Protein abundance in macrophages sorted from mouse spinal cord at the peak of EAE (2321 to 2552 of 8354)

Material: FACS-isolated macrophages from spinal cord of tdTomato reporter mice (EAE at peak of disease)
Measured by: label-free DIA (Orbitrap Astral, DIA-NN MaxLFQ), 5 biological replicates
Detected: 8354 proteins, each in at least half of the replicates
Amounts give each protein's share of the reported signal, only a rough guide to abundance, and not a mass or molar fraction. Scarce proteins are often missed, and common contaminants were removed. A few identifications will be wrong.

rank	gene	amount (ppm)	found_in
2321	Anapc7	39	5/5
2322	Nme3	39	5/5
2323	Tma7	39	5/5
2324	Cwc22	39	5/5
2325	Selenot	39	5/5
2326	Tcea1	39	5/5
2327	Lmf2	38	5/5
2328	Urod	38	5/5
2329	Zc3hav1	38	5/5
2330	Tapbpl	38	5/5
2331	Tor1b	38	5/5
2332	Tbc1d14	38	5/5
2333	Tomm22	38	5/5
2334	Htatip2	38	5/5
2335	Psmg3	38	5/5
2336	Gns	38	5/5
2337	Strn4	38	5/5
2338	Dicer1	38	5/5
2339	Trmt2a	38	5/5
2340	Hspa4l	38	5/5
2341	Pigo	38	5/5
2342	Lman2l	38	5/5
2343	Armc10	38	5/5
2344	Pum1	38	5/5
2345	Bnip2	38	5/5
2346	Dctn4	38	5/5
2347	Uck1	38	5/5
2348	Tmem205	38	5/5
2349	Adam17	38	5/5
2350	Slc66a3	38	5/5
2351	Wdr18	38	5/5
2352	Tmx4	38	5/5
2353	Nt5c3a	38	5/5
2354	Vamp7	38	5/5
2355	Mtap	38	5/5
2356	Malt1	38	5/5
2357	Mark2	38	5/5
2358	Pik3c2a	38	5/5
2359	Mtco1	38	5/5
2360	Flot1	38	5/5
2361	Spg21	38	5/5
2362	Pdcd11	38	5/5
2363	Golga4	38	5/5
2364	Hsd17b8	38	5/5
2365	Inpp4a	38	5/5
2366	Thoc2	38	5/5
2367	Abcc1	38	5/5
2368	Ppm1b	38	5/5
2369	Cops4	38	5/5
2370	Dennd1b	38	5/5
2371	Ncapd2	38	5/5
2372	Fbxo22	38	5/5
2373	Bnip1	38	5/5
2374	Uba6	38	5/5
2375	Ilkap	38	5/5
2376	Nisch	38	5/5
2377	Rad50	37	5/5
2378	Fzd7	37	5/5
2379	Dus3l	37	5/5
2380	Galnt1	37	5/5
2381	Sec16a	37	5/5
2382	Sppl2a	37	5/5
2383	Gaa	37	5/5
2384	Pdk3	37	5/5
2385	Slc1a2	37	5/5
2386	Ppme1	37	5/5
2387	Map2k6	37	5/5
2388	Hacd2	37	5/5
2389	Myg1	37	5/5
2390	Acot13	37	5/5
2391	Mrto4	37	5/5
2392	Dennd10	37	5/5
2393	Ninj1	37	5/5
2394	Rfc3	37	5/5
2395	Itgb5	37	5/5
2396	B4galt1	37	5/5
2397	Zfr	37	5/5
2398	Rpa2	37	5/5
2399	Rexo2	37	5/5
2400	Rpf2	37	5/5
2401	Znfx1	37	5/5
2402	Sh3glb1	37	5/5
2403	Gng5	37	5/5
2404	Srp14	37	5/5
2405	Rabggta	36	5/5
2406	Fam76b	36	5/5
2407	Itga4	36	5/5
2408	Dctn5	36	5/5
2409	Lig1	36	5/5
2410	Map4k4	36	5/5
2411	Mad2l1	36	5/5
2412	Irf3	36	5/5
2413	Acad8	36	5/5
2414	Ankrd27	36	5/5
2415	Tyk2	36	5/5
2416	Nras	36	5/5
2417	Plin2	36	5/5
2418	Dhrs7b	36	5/5
2419	Stx5	36	5/5
2420	Timm23	36	5/5
2421	Drap1	36	5/5
2422	Pcnp	36	5/5
2423	Tbc1d5	36	5/5
2424	Abcf2	36	5/5
2425	Sntb2	36	5/5
2426	Naa10	36	5/5
2427	Arl6ip6	36	5/5
2428	Pik3r6	36	5/5
2429	Smc1b	36	5/5
2430	Gbf1	36	5/5
2431	Stx18	36	5/5
2432	Paf1	36	5/5
2433	Sf3b6	36	5/5
2434	Nucb2	36	5/5
2435	Acp5	36	5/5
2436	Samd9l	36	5/5
2437	Aip	36	5/5
2438	Scly	35	5/5
2439	Ero1b	35	5/5
2440	Pbdc1	35	5/5
2441	Vps33a	35	5/5
2442	Ndufs8	35	5/5
2443	Rock2	35	5/5
2444	Snrpc	35	5/5
2445	Ndufa5	35	5/5
2446	Cdkn2aip	35	5/5
2447	Chmp6	35	5/5
2448	Nsdhl	35	5/5
2449	Cnn3	35	5/5
2450	Luc7l	35	5/5
2451	Leo1	35	5/5
2452	Sh3kbp1	35	5/5
2453	Rps6ka4	35	5/5
2454	Epsti1	35	5/5
2455	Ckap5	35	5/5
2456	Cp	35	5/5
2457	Ndufb4	35	5/5
2458	Pde12	35	5/5
2459	Thumpd3	35	5/5
2460	Fam98b	35	5/5
2461	Trappc11	35	5/5
2462	Rab11fip1	35	5/5
2463	Ppp1r12a	35	5/5
2464	Nup107	35	5/5
2465	Helz2	35	5/5
2466	Slc2a6	35	5/5
2467	Fubp1	35	5/5
2468	Galnt7	35	5/5
2469	Pxk	35	5/5
2470	Vps50	35	5/5
2471	Nup37	35	5/5
2472	Cul4b	35	5/5
2473	Eif1a	35	5/5
2474	Dpep2	35	4/5
2475	Fbxo21	34	5/5
2476	Exosc7	34	5/5
2477	Acaca	34	5/5
2478	Gorasp2	34	5/5
2479	Adprs	34	5/5
2480	Inpp5b	34	5/5
2481	Lrba	34	5/5
2482	Czib	34	5/5
2483	Mmtag2	34	5/5
2484	Xab2	34	5/5
2485	Apobec1	34	5/5
2486	Pip4p1	34	5/5
2487	Dnajc7	34	5/5
2488	Gpx4	34	5/5
2489	Selenbp1	34	5/5
2490	Mia2	34	5/5
2491	Nelfb	34	5/5
2492	Nup160	34	5/5
2493	Rgs19	34	5/5
2494	Ptpn2	34	5/5
2495	Dguok	34	5/5
2496	Ttll12	34	5/5
2497	Ppm1f	34	5/5
2498	Hltf	34	5/5
2499	Orc1	34	5/5
2500	H2-Q7	34	5/5
2501	Ctnnd1	34	5/5
2502	Chaf1b	34	5/5
2503	Papola	34	5/5
2504	Cbfb	34	5/5
2505	Kyat3	34	5/5
2506	Psmg4	34	5/5
2507	Evi2b	34	5/5
2508	Itfg1	34	5/5
2509	Exosc9	34	5/5
2510	Abhd16a	34	5/5
2511	Mapkapk5	34	4/5
2512	Card9	34	5/5
2513	Afg3l2	34	5/5
2514	Mrps30	34	5/5
2515	Mindy3	34	5/5
2516	Vps13c	34	5/5
2517	Osgep	33	5/5
2518	Ptp4a2	33	5/5
2519	Vps35l	33	5/5
2520	Erbin	33	5/5
2521	Gla	33	5/5
2522	Eif2b5	33	5/5
2523	Pus1	33	5/5
2524	Ilvbl	33	5/5
2525	Bltp3b	33	5/5
2526	Pdcd5	33	5/5
2527	Ergic1	33	5/5
2528	Txlna	33	5/5
2529	Nfs1	33	5/5
2530	Fcgr4	33	5/5
2531	Cox6a1	33	5/5
2532	Ghitm	33	5/5
2533	Dcxr	33	5/5
2534	Rmdn3	33	5/5
2535	Aldh4a1	33	5/5
2536	Osbpl11	33	5/5
2537	Arid1a	33	5/5
2538	Ncaph	33	5/5
2539	Prkar2b	33	5/5
2540	Oxsm	33	5/5
2541	Ptpn12	33	5/5
2542	Fcho2	33	5/5
2543	Aqp4	33	5/5
2544	Bola2	33	5/5
2545	Vps13a	33	5/5
2546	Rpp30	33	5/5
2547	Man2c1	33	5/5
2548	Psmg2	33	5/5
2549	Babam1	33	5/5
2550	Nudt16l1	33	5/5
2551	Dnajc5	33	5/5
2552	Nudt3	33	5/5